# Exported protein (BP0114), Bordetella pertussis

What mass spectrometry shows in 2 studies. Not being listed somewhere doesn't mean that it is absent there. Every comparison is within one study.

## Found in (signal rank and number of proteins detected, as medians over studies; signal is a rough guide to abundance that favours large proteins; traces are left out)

cultured cells | no. 1200 of 2300 (1 study)

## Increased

Bordetella pertussis Tohama I cells grown in Stainer-Scholte medium | 50 mM MgSO4 modulating conditions vs non-modulating conditions, in wild type | 1.6-fold (n=5)

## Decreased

TCA-precipitated culture supernatant of Bordetella pertussis Tohama I grown in Stainer-Scholte medium | JN1 rplN 5'-UTR mutant vs wild type | 2.4-fold (n=3)